Cytochrome c oxidase subunit 4 isoform 1, mitochondrial (COX4I1) in Sus scrofa

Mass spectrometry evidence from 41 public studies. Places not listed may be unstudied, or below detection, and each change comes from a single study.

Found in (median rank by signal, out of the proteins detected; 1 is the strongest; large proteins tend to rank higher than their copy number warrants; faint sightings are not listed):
- heart  rank 23 of 2400 (1 study)
- longissimus dorsi muscle  rank 34 of 5100 (1 study)
- heart left ventricle  rank 62 of 2400 (2 studies, 61 to 62)
- proximal colon  rank 82 of 3500 (1 study)
- sperm  rank 58 of 1700 (1 study)
- right atrium  rank 110 of 5200 (1 study)
- caudate nucleus  rank 130 of 5100 (1 study)
- right ventricle  rank 130 of 5000 (1 study)
- pancreatic ductal organoids  rank 170 of 8300 (1 study)
- left atrium  rank 140 of 5200 (1 study)
- cerebral cortex  rank 150 of 4600 (1 study)
- left ventricle  rank 170 of 5000 (1 study)
- cecum  rank 160 of 3500 (1 study)
- distal colon  rank 160 of 3200 (1 study)
- anterior pituitary cells  rank 230 of 6400 (1 study)
- pancreas  rank 250 of 6500 (2 studies, 160 to 340)
- duodenum  rank 180 of 3500 (1 study)
- sperm  rank 120 of 1500 (2 studies, 92 to 150)
- skeletal muscle  rank 140 of 1900 (2 studies, 120 to 160)
- liver  rank 250 of 3700 (2 studies, 130 to 380)
- kidney  rank 300 of 3300 (1 study)
- heart  rank 200 of 1400 (1 study)
- stomach pylorus  rank 300 of 3000 (1 study)
- retina  rank 110 of 390 (2 studies, 71 to 150)
- jejunum  rank 340 of 3500 (1 study)
- granulosa cells  rank 390 of 3700 (2 studies, 340 to 440)
- lung  rank 450 of 4600 (1 study)
- fermented sausage (Sus scrofa with Lactococcus lactis)  rank 310 of 1900 (1 study)
- vocal fold  rank 280 of 1600 (1 study)
- feces (microbial community with Sus scrofa domesticus)  rank 93 of 160 (1 study)
- endometrium  rank 540 of 5100 (1 study)
- glomerulus  rank 290 of 1400 (1 study)
- peripheral blood mononuclear cells  rank 440 of 2800 (1 study)
- IPEC-J2 cells (Sus scrofa with Salmonella enterica)  rank 390 of 2100 (1 study)
- ileum  rank 510 of 3300 (1 study)
- lung  rank 590 of 4200 (2 studies, 410 to 770)
- skeletal muscle  rank 260 of 780 (1 study)
- airway leukocytes  rank 500 of 2400 (1 study)
- breast  rank 490 of 2200 (1 study)
- jejunum  rank 490 of 1300 (1 study)
- stomach fundus  rank 680 of 2400 (1 study)
- lung upper lobe  rank 760 of 2900 (1 study)
- lung lower lobe  rank 800 of 3200 (1 study)
- bladder urothelium  rank 320 of 490 (1 study)
- jejunum (Sus scrofa domesticus with Porcine epidemic diarrhea virus)  rank 560 of 1300 (1 study)
- IPEC-J2 cells  rank 770 of 2000 (1 study)
- artery  rank 1400 of 2100 (1 study)

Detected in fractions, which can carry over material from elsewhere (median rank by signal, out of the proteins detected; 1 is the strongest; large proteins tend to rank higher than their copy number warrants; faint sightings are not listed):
- gastric parietal cells, stimulation-associated vesicles  rank 35 of 2400 (1 study)
- gastric parietal cells, tubulovesicles  rank 38 of 2400 (1 study)
- liver, microsomes  rank 120 of 1000 (2 studies, 62 to 180)

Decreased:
- 6 months vs 0 months old, small-body Lijiang pigs — longissimus dorsi muscle of small-body Lijiang pigs — 2.2× (n=3)